# C4B63_58g142 – Putative dihydrolipoamide acetyltransferase in Trypanosoma cruzi [A0A2V2UZU4]

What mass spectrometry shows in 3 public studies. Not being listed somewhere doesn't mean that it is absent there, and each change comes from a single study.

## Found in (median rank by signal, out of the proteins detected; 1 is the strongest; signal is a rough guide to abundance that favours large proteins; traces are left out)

• cultured cells (Trypanosoma cruzi with Rattus norvegicus)	#320 of 3100 (1 study)
• cultured cells	#440 of 3200 (1 study)
• trypomastigotes	#820 of 2300 (1 study)

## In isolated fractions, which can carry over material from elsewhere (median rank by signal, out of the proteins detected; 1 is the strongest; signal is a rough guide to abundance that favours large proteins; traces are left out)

• cultured cells, soluble fraction	#540 of 2000 (1 study)

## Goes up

• amastigotes vs epimastigotes — Trypanosoma cruzi Sylvio X10 amastigotes purified from infected H9-C2 cardiomyocyte cultures vs Trypanosoma cruzi Sylvio X10 epimastigotes from axenic culture — 1.4x (n=4)